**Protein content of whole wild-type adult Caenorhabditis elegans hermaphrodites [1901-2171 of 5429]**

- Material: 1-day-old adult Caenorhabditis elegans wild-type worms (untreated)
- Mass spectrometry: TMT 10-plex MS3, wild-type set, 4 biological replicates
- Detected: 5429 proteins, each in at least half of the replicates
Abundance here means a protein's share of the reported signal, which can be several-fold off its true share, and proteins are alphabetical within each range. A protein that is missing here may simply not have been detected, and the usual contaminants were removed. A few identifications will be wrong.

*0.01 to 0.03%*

| gene | name |
| --- | --- |
| aagr-1 | Acid Alpha Glucosidase Relate |
| aakg-2 | AMP-Activated protein Kinase Gamma subunit |
| acl-2 | Putative 1-acyl-sn-glycerol-3-phosphate acyltransferase acl-2 |
| acs-7 | Acyl-CoA synthetase 7 |
| alg-1 | Protein argonaute |
| algn-2 | Asparagine Linked Glycosylation (ALG) homolog, Nematode |
| aman-1 | Alpha-mannosidase |
| asp-3 | Aspartic protease 3 |
| B0280.9 | U3 small nucleolar RNA-associated protein 18 homolog |
| B0416.5 | Uncharacterized protein B0416.5 |
| bcas-2 | BCAS splicing factor homolog |
| BE0003N10.1 | polyribonucleotide nucleotidyltransferase |
| blos-2 | Biogenesis of lysosome-related organelles complex 1 subunit 2 |
| bmk-1 | Kinesin-like protein |
| brp-1 | Bypass of Response to Pheromone in yeast |
| C01B10.8 | Methyltransferase domain-containing protein |
| C01G10.9 | Methylthioribose-1-phosphate isomerase |
| C02D5.4 | Glutathione S-transferase omega |
| C06A6.4 | Aminoacylase |
| C11D2.7 | PUA domain-containing protein |
| C16C10.2 | Probable U3 small nucleolar RNA-associated protein 11 |
| C17G10.2 | Cns1/TTC4 wheel domain-containing protein |
| C25H3.8 | Uncharacterized protein |
| C28G1.5 | RING-type domain-containing protein |
| C29F7.3 | UMP-CMP kinase 1 |
| C30F12.5 | AbLIM_anchor domain-containing protein |
| C34B2.5 | TPR_REGION domain-containing protein |
| C34C12.6 | CRAL-TRIO domain-containing protein C34C12.6 |
| C35D10.1 | ER membrane protein complex subunit 7 homolog |
| C39D10.8 | DUF4440 domain-containing protein |
| C44B7.11 | Putative endoplasmic reticulum metallopeptidase 1-B |
| C45B2.2 | Neuropeptide-Like Protein |
| C50D2.8 | Luc7-like protein 3 |
| C54E4.5 | Inositol oxygenase |
| cas-2 | Adenylyl cyclase-associated protein |
| cdk-11.1 | Cyclin-dependent kinase 11.1 |
| cdk-9 | Probable cyclin-dependent kinase 9 |
| cec-9 | C.Elegans Chromodomain protein |
| CELE_D1022.4 | Dienelactone hydrolase domain-containing protein |
| CELE_F08F3.4 | L-threonine 3-dehydrogenase, mitochondrial |
| CELE_F10C1.9 | Lamin |
| CELE_F21C10.9 | N-acetyltransferase domain-containing protein |
| CELE_F22G12.4 | ANK_REP_REGION domain-containing protein |
| CELE_F25H8.1 | tRNA (guanine(9)-N(1))-methyltransferase |
| CELE_F27C1.6 | Small-subunit processome |
| CELE_F29C4.2 | Mitochondrial cytochrome c oxidase subunit VIc/VIIs domain-containing protein |
| CELE_F30F8.9 | Letm1 RBD domain-containing protein |
| CELE_F33A8.4 | CTCHY-type domain-containing protein |
| CELE_F35A5.1 | Titin-like |
| CELE_F36A2.7 | Cytochrome c oxidase subunit 4 |
| CELE_F37C4.6 | Pyridine nucleotide-disulfide oxidoreductase domain-containing protein 2 |
| CELE_F39H12.3 | RIIa domain-containing protein |
| CELE_F42G8.10 | NADH dehydrogenase [ubiquinone] 1 beta subcomplex subunit 11, mitochondrial |
| CELE_F43C9.2 | EF-hand domain-containing protein |
| CELE_F44E5.1 | ATP synthase subunit e, mitochondrial |
| CELE_F45H10.3 | NADH dehydrogenase [ubiquinone] 1 alpha subcomplex subunit 7 |
| CELE_F52B5.3 | Probable ATP-dependent RNA helicase spindle-E |
| CELE_F53B3.6 | RNA-binding protein 6 |
| CELE_F53F8.5 | SAM domain-containing protein |
| CELE_F53H1.4 | PHD-type domain-containing protein |
| CELE_F55B11.3 | DUF19 domain-containing protein |
| CELE_H20E11.1 | CUB-like domain-containing protein |
| CELE_JC8.2 | WD_REPEATS_REGION domain-containing protein |
| CELE_K01A2.5 | AB hydrolase-1 domain-containing protein |
| CELE_K05C4.5 | WD_REPEATS_REGION domain-containing protein |
| CELE_K08D8.6 | CUB-like domain-containing protein |
| CELE_K10C3.5 | Elongation factor-like 1 |
| CELE_R11G1.6 | C2 domain-containing protein |
| CELE_T02D1.8 | DUF4440 domain-containing protein |
| CELE_T02H6.11 | Cytochrome b-c1 complex subunit 7 |
| CELE_T04C9.1 | Rho GTPase-activating protein 26 |
| CELE_T07D3.9 | HotDog ACOT-type domain-containing protein |
| CELE_T07F10.1 | Aminopeptidase |
| CELE_T12A2.1 | Uncharacterized protein |
| CELE_T13F3.6 | T20D4.11-like domain-containing protein |
| CELE_T13H5.4 | Matrin-type domain-containing protein |
| CELE_T22B7.7 | HotDog ACOT-type domain-containing protein |
| CELE_W03F8.4 | EKC/KEOPS complex subunit TPRKB |
| CELE_W04E12.7 | Nucleoside-diphosphate kinase |
| CELE_W08E3.2 | Protein CASC3 |
| CELE_W09C5.1 | Ribosome biogenesis protein NSA2 homolog |
| CELE_Y104H12D.3 | sphinganine-1-phosphate aldolase |
| CELE_Y105E8A.8 | WD_REPEATS_REGION domain-containing protein |
| CELE_Y110A7A.9 | WD repeat-containing protein 11 |
| CELE_Y116A8C.30 | NADH dehydrogenase [ubiquinone] 1 alpha subcomplex subunit 12 |
| CELE_Y18H1A.4 | Histidine phosphatase family protein |
| CELE_Y23H5B.6 | RNA helicase |
| CELE_Y34B4A.9 | DUF19 domain-containing protein |
| CELE_Y39A1A.22 | Xenotropic and polytropic retrovirus receptor 1 homolog |
| CELE_Y44E3A.6 | FHA domain-containing protein |
| CELE_Y47G6A.19 | Zinc carboxypeptidase A 1 |
| CELE_Y47G6A.22 | DeHydrogenases, Short chain |
| CELE_Y49E10.21 | RAD50-interacting protein 1 |
| CELE_Y59A8B.8 | Gamma-soluble NSF attachment protein |
| CELE_Y66D12A.19 | ArgoN domain-containing protein |
| CELE_ZK265.3 | Nematode Specific Peptide family |
| CELE_ZK430.7 | DDB1- and CUL4-associated factor 13 |
| chil-10 | CHItinase-Like |
| cka-1 | Choline Kinase A |
| clp-7 | CaLPain family |
| clpf-1 | Protein clpf-1 |
| cogc-3 | Conserved Oligomeric Golgi (COG) Component |
| cogc-5 | Conserved Oligomeric Golgi (COG) Component |
| cogc-6 | Conserved oligomeric Golgi complex subunit 6 |
| cpb-3 | Cytoplasmic polyadenylation element-binding protein 3 |
| cpd-1 | CarboxyPeptidase D family |
| cpf-2 | Cleavage and Polyadenylation Factor |
| cpsf-1 | Probable cleavage and polyadenylation specificity factor subunit 1 |
| cpt-5 | Carnitine Palmitoyl Transferase |
| csn-1 | COP9 signalosome complex subunit 1 |
| csn-2 | COP9 signalosome complex subunit 2 |
| csn-4 | COP9 signalosome complex subunit 4 |
| cubn-1 | Cubilin homolog |
| cyn-1 | Peptidyl-prolyl cis-trans isomerase 1 |
| cyp-37a1 | CYtochrome P450 family |
| cytb-5.2 | YTochrome B |
| D2005.3 | Uncharacterized protein D2005.3 |
| dcap-1 | mRNA-decapping enzyme 1 |
| dcp-66 | Transcription factor dcp-66 |
| dcr-1 | Endoribonuclease dcr-1 |
| dct-17 | DAF-16/FOXO Controlled, germline Tumor affecting |
| del-6 | DEgenerin Like |
| dhs-1 | DeHydrogenases, Short chain |
| dhs-20 | DeHydrogenases, Short chain |
| dhs-22 | DeHydrogenases, Short chain |
| dnj-2 | DnaJ homolog dnj-2 |
| dnj-27 | DNaJ domain (Prokaryotic heat shock protein) |
| dod-23 | Downstream Of DAF-16 (Regulated by DAF-16) |
| drh-1 | Dicer-related helicase |
| ech-2 | Enoyl-CoA Hydratase |
| edc-3 | Yeast Enhancer of DeCapping homolog |
| egg-1 | LDL receptor repeat-containing protein egg-1 |
| ego-1 | Enhancer of Glp-One (Glp-1) |
| eif-2bdelta | Eukaryotic Initiation Factor |
| ekl-1 | Tudor domain-containing protein |
| emc-3 | ER membrane protein complex subunit 3 |
| endu-2 | ENDonuclease, poly(U) specific |
| ent-2 | Equilibrative Nucleoside Transporter |
| exoc-7 | EXOCyst component |
| F10E9.4 | Uncharacterized protein F10E9.4 |
| F26E4.3 | Uncharacterized peptidase C1-like protein F26E4.3 |
| F42H10.3 | LIM and SH3 domain protein F42H10.3 |
| F56F10.1 | Putative serine protease F56F10.1 |
| far-8 | Fatty Acid/Retinol binding protein |
| fat-1 | Omega-3 fatty acid desaturase fat-1 |
| fat-2 | Delta(12) fatty acid desaturase fat-2 |
| fkb-4 | Peptidylprolyl isomerase |
| flad-1 | Probable FAD synthase |
| fli-1 | Protein flightless-1 homolog |
| fpn-1.1 | FerroPortiN |
| ger-1 | GDP-L-fucose synthase |
| gex-3 | Membrane-associated protein gex-3 |
| glh-2 | ATP-dependent RNA helicase glh-2 |
| gly-3 | Polypeptide N-acetylgalactosaminyltransferase 3 |
| gpd-1 | Glyceraldehyde-3-phosphate dehydrogenase 1 |
| grd-3 | GRounDhog (Hedgehog-like family) |
| grl-16 | GRound-Like (Grd related) |
| gst-20 | Glutathione S-Transferase |
| gst-24 | Glutathione S-Transferase |
| gst-28 | Glutathione S-Transferase |
| gst-4 | Glutathione S-transferase 4 |
| gta-1 | Probable 4-aminobutyrate aminotransferase, mitochondrial |
| heh-1 | Putative protein heh-1 |
| his-57 | Histone H2A |
| hpo-32 | Remorin_C domain-containing protein |
| hpo-40 | Hypersensitive to pore-forming toxin protein 40 |
| hrg-7 | Aspartic protease 10 |
| hum-1 | Heavy chain, Unconventional Myosin |
| idh-2 | Isocitrate dehydrogenase |
| ifd-2 | Intermediate filament protein ifd-2 |
| ima-2 | Importin subunit alpha-2 |
| imb-2 | IMportin Beta family |
| inst-1 | INtegrator complex SubuniT 1 homolog |
| lact-3 | Beta-LACTamase domain containing |
| lam-3 | Laminin subunit alpha lam-3 |
| lea-1 | Plant Late Embryo Abundant (LEA) related |
| lec-3 | Galectin |
| lec-4 | Galectin |
| lmp-1 | LAMP family protein lmp-1 |
| lpd-2 | LiPid Depleted |
| lpr-3 | LiPocalin-Related protein |
| lys-2 | Lysozyme-like protein 2 |
| map-2 | Methionine aminopeptidase 2 |
| mat-1 | Cell division cycle protein 27 homolog |
| mec-7 | Tubulin beta-1 chain |
| mex-1 | C3H1-type domain-containing protein |
| mig-22 | Chondroitin sulfate synthase mig-22 |
| mlp-1 | MLP/CRP family (Muscle LIM Protein/Cysteine-rich Protein) |
| mrp-4 | Multidrug resistance-associated protein 1 |
| mrpl-23 | Large ribosomal subunit protein uL23m |
| msd-2 | Major Sperm protein Domain containing |
| ncl-1 | Uncharacterized protein |
| ndg-4 | Transmembrane protein NDG-4 |
| nkcc-1 | Na-K-Cl Cotransporter homolog |
| nola-3 | Putative H/ACA ribonucleoprotein complex subunit 3 |
| nrd-1 | NRD (Yeast Nuclear pre-mRNA Down-regulation) homolog |
| nrde-2 | Nuclear exosome regulator NRDE2 |
| nrf-5 | Nose resistant to fluoxetine protein 5 |
| ntl-4 | NOT-Like (Yeast CCR4/NOT complex component) |
| nuc-1 | Deoxyribonuclease-2 |
| nuo-2 | NADH Ubiquinone Oxidoreductase |
| odr-8 | Ufm1-specific protease |
| osm-11 | Notch ligand osm-11 |
| oxa-1 | OXA mitochondrial inner membrane insertase homolog |
| paic-1 | Probable multifunctional protein ADE2 |
| pbs-3 | Proteasome subunit beta type-3 |
| pdcd-2 | PDCD (Mammalian ProgrammeD Cell Death protein) homolog |
| pde-4 | Probable 3',5'-cyclic-AMP phosphodiesterase pde-4 |
| pes-8 | Patterned Expression Site |
| pfd-1 | Probable prefoldin subunit 1 |
| pfn-3 | Profilin-3 |
| pho-14 | Intestinal acid PHOsphatase |
| plk-2 | Serine/threonine-protein kinase plk-2 |
| pola-1 | DNA polymerase |
| ppat-1 | Amidophosphoribosyltransferase |
| pri-1 | DNA primase small subunit |
| prmt-7 | Protein arginine N-methyltransferase 7 |
| rab-6.2 | Ras-related protein rab-6.2 |
| ral-1 | RAL (Ras-related GTPase) homolog |
| ran-4 | Probable nuclear transport factor 2 |
| repo-1 | REversed POlarity in early embryos |
| riok-1 | Serine/threonine-protein kinase RIO1 |
| rmd-3 | Regulator of Microtubule Dynamics |
| rnst-2 | Ribonuclease T2 protein rnst-2 |
| rol-1 | ROLler: helically twisted, animals roll when moving |
| rpc-2 | DNA-directed RNA polymerase subunit beta |
| sac-1 | SAC1 PIP phosphatase (Yeast Suppressor of ACtin) homolog |
| sahd-1 | Deoxynucleoside triphosphate triphosphohydrolase sahd-1 |
| scc-3 | Cohesin subunit scc-3 |
| skr-2 | Skp1-related protein |
| skr-3 | Skp1-related protein |
| slc-25a21 | SLC (SoLute Carrier) homolog |
| smg-2 | Regulator of nonsense transcripts 1 |
| smg-3 | Suppressor with Morphological effect on Genitalia |
| smg-6 | Suppressor with Morphological effect on Genitalia |
| smr-1 | SMN (Survival of Motor Neuron protein) Related |
| sna-2 | Small Nuclear RNA (snRNA) Associated protein |
| snx-3 | Sorting NeXin |
| soc-2 | Leucine-rich repeat protein soc-2 |
| spcs-3 | Signal peptidase complex subunit 3 |
| spe-15 | Myosin motor domain-containing protein |
| spon-1 | SPONdin (Extracellular matrix glycoprotein) family |
| spr-5 | Lysine-specific histone demethylase 1 |
| stam-1 | Signal transducing adapter molecule 1 |
| T01D1.4 | Probable inactive acireductone dioxygenase 1 |
| T13F2.2 | Putative RNA polymerase II transcriptional coactivator |
| tac-1 | Transforming acid coiled-coil-containing protein 1 |
| tag-124 | Probable tRNA pseudouridine synthase tag-124 |
| tag-72 | mRNA cap guanine-N(7) methyltransferase |
| trap-2 | Translocon-associated protein subunit beta |
| trpp-6 | TRansport Protein Particle |
| tsr-1 | Transporter of SR proteins |
| ttr-15 | Transthyretin-like protein 15 |
| ttr-6 | TransThyretin-Related family domain |
| tut-1 | Cytoplasmic tRNA 2-thiolation protein 1 |
| txl-1 | ThioredoXin-Like |
| ubc-6 | UBiquitin Conjugating enzyme |
| ubr-1 | E3 ubiquitin-protein ligase ubr-1 |
| ubxn-1 | UBX domain-containing protein 1 |
| ugt-19 | UDP-GlucuronosylTransferase |
| unc-23 | BAG domain-containing protein |
| unc-60 | Actin-depolymerizing factor 2, isoform c |
| uso-1 | USO1 (Yeast transport protein) homolog |
| vars-1 | Valyl Amino-acyl tRNA Synthetase |
| vha-1 | V-type proton ATPase 16 kDa proteolipid subunit c 1 |
| vps-32.1 | Related to yeast Vacuolar Protein Sorting factor |
| vrk-1 | Serine/threonine-protein kinase VRK1 |
| wrt-10 | WaRThog (Hedgehog-like family) |
| zhit-3 | Zinc finger, HIT-type |
| ZK1127.5 | Probable RNA 3'-terminal phosphate cyclase-like protein |
| ZK643.5 | Uncharacterized protein ZK643.5 |